**AKAP12 (A kinase-anchoring proteins AKAP-5 and AKAP-12 calmodulin (CaM)-binding domain-containing protein), Felis catus**

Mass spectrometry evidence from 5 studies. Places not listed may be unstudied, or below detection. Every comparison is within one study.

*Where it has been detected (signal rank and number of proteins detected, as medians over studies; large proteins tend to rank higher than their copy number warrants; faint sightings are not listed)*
• renal cortex; rank 650 of 2600 (1 study)
• renal medulla; rank 680 of 2400 (1 study)
• blood serum; rank 710 of 1600 (1 study)
• brain; rank 670 of 1300 (1 study)
• oocytes; rank 1100 of 3200 (1 study)
• connective tissue; rank 1000 of 1800 (1 study)